## Homo sapiens POU4F3, POU domain, class 4, transcription factor 3

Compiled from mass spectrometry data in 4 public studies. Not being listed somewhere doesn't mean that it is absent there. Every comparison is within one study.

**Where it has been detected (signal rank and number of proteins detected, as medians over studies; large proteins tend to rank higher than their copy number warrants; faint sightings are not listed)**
- COR-L24 cells | #790 of 8500 (1 study)
- Merkel cell carcinoma xenograft tumor (Homo sapiens with Mus musculus) | #1400 of 11000 (1 study)
- PeTa cells | #1600 of 3700 (1 study)
- WaGa cells (Homo sapiens with Merkel cell polyomavirus) | #1900 of 4200 (1 study)
- MKL-1 cells (Homo sapiens with Merkel cell polyomavirus) | #2100 of 3900 (1 study)

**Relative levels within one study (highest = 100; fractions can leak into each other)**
- COR-L24 cells 100